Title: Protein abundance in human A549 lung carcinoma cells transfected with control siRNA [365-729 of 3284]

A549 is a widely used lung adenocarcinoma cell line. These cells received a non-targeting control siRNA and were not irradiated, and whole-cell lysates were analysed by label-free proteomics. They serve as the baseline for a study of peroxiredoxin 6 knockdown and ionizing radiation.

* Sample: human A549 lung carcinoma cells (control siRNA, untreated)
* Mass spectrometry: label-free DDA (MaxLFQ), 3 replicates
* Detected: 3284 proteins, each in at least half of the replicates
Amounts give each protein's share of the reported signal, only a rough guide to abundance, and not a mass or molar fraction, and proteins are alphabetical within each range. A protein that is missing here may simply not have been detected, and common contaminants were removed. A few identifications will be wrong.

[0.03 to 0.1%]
* ACP1
* AHNAK2
* ALYREF
* ANP32B
* ARF3
* ATIC
* ATP5PF
* ATP5PO
* BANF1
* BOLA2
* CAND1
* CAPN2
* CAPZA1
* CAPZA2
* CARHSP1
* CBX3
* CCT6A
* CD59
* CHCHD3
* CKAP4
* CNN2
* COX6A1
* CPLX2
* CS
* CTSB
* CTTN
* DDOST
* DDX39B
* DDX3X
* DLD
* DYNC1H1
* EBP
* EHD2
* EIF1
* EIF2S3
* EIF3K
* EIF4B
* EIF4G1
* EIF6
* ELOB
* EPHX1
* ERC1
* ERP29
* ETFB
* EXOSC3
* FADS2
* FBL
* FKBP4
* FUBP1
* G3BP1
* GLO1
* GLRX3
* GSTO1
* H1-3
* HADHA
* HMGB3
* HNRNPA0
* HNRNPDL
* HNRNPR
* HNRNPUL1
* HPRT1
* HSPH1
* ILF3
* IPO5
* IQGAP1
* KHDRBS1
* KHSRP
* KIF20B
* KRT19
* KYNU
* LAMTOR1
* LMNB1
* LPIN1
* LRPPRC
* MACROH2A1
* MAT2A
* MRPL12
* MRTO4
* MT-CO2
* MTHFD1
* MTPN
* MVP
* NDUFS7
* NEDD8
* NME1
* NNMT
* OTUB1
* PAFAH1B3
* PAICS
* PDLIM1
* PFAS
* PGRMC2
* PLOD2
* PLP2
* PPA1
* PRDX4
* PRKCSH
* PRKDC
* PSMA3
* PSMA4
* PSMA5
* PSMA7
* PSMB4
* PSMD4
* PSMD6
* PSMD7
* PSME3
* PTGR1
* RAC1
* RAP1A
* RBMX
* RNH1
* RPL13A
* RPL18A
* RPL21
* RPL34
* RPL35
* RPL35A
* RPL36AL
* RPN1
* RPS21
* RPS27
* RUVBL1
* SKP1
* SLC25A6
* SNRPD3
* SNRPGP15
* SPTBN1
* SRP14
* SRP9
* SRSF6
* SSB
* SSBP1
* ST13
* STMN1
* TAF15
* TBCB
* TCP1
* TFG
* TLN1
* TMED10
* TMPO
* TP53I3
* TPM3
* TSNAX
* TUBGCP2
* TXNDC17
* TXNDC5
* UBE2D3
* UQCRC1
* UQCRC2
* UQCRFS1
* UQCRH
* VAT1
* VCL
* WDR1
* YBX3
* ZYX

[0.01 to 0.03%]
* ABRACL
* ACAT2
* ACSL3
* ACTR1A
* ACTR3
* ADH5
* ADI1
* ALDH2
* ALDH3A2
* ANXA3
* APEX1
* APMAP
* ARF4
* ARL6IP5
* ARPC3
* ARPC4
* ARPC5
* ATP1A1
* ATP5F1C
* BAX
* BSG
* CACYBP
* CAD
* CALD1
* CALU
* CAP1
* CAPN1
* CAPRIN1
* CAPZB
* CAST
* CAVIN1
* CDC37
* CHCHD2
* CHORDC1
* CNPY2
* COPB2
* COPG1
* COPS7B
* COPZ1
* CORO1C
* COTL1
* COX6B1
* COX6C
* COX7A2
* COX7C
* CTSD
* CYB5A
* CYC1
* CYFIP1
* DARS1
* DBN1
* DCTPP1
* DDB1
* DDX17
* DDX21
* DENR
* DHX15
* DNAJA2
* DUT
* ECHS1
* EDF1
* EFTUD2
* EHD1
* EIF2S1
* EIF3A
* EIF3B
* EIF3E
* EIF3G
* EIF3I
* ELOC
* EPRS1
* ERGIC1
* EWSR1
* FDPS
* FEN1
* FKBP2
* GART
* GLOD4
* GLUD1
* GNB1
* GNB2
* GRHPR
* GSN
* GSPT1
* HADHB
* HDLBP
* HMOX1
* HNRNPH3
* HSD17B12
* IARS2
* IGF2BP1
* IGF2BP3
* IMMT
* IMPDH2
* JPT2
* KARS1
* KPNA3
* LAMP1
* LAMP2
* LGALS3
* LMAN2
* LTA4H
* MAPRE1
* MCM4
* METAP2
* MYOF
* NARS1
* NASP
* NBN
* NDUFA4
* NIBAN2
* NPEPPS
* NPM3
* NSFL1C
* OLA1
* PAFAH1B2
* PDAP1
* PDCD6IP
* PDXK
* PFN2
* PLIN3
* PNP
* POR
* PPP1CA
* PPP2CA
* PRPF19
* PRPS1
* PSAT1
* PSMA2
* PSMA6
* PSMB1
* PSMB3
* PSMC1
* PSMC2
* PSMC3
* PSMC4
* PSMC6
* PSMD2
* PSME1
* PUF60
* PYGB
* RAB5C
* RAB7A
* RAD23B
* RBBP4
* RBM14
* RBM3
* RBM39
* RCN2
* RPL28
* RPL37A
* RRBP1
* RSL1D1
* RUVBL2
* S100A13
* S100A16
* SAFB
* SEC23A
* SEPTIN2
* SEPTIN7
* SEPTIN9
* SERPINB1
* SF1
* SF3B2
* SFN
* SH3BGRL3
* SLC1A5
* SLIRP
* SMAP
* SND1
* SNRNP200
* SNRNP70
* SNRPB
* SNRPC
* SNRPD1
* SNRPE
* SPR
* SRP72
* SRSF9
* SSR4
* STAT1
* STOML2
* STRAP
* SUPT16H
* SYPL1
* TARS1
* TFRC
* TIMM50
* TJP1
* TMCO1
* TMOD3
* TOMM5
* TOMM6
* TPM2
* TRIM16
* TRMT112
* TSPAN3
* TST
* U2AF2
* UBE2M
* UBE2V2
* UGP2
* UQCRB
* USP5
* VAMP3
* VAPA
* VPS29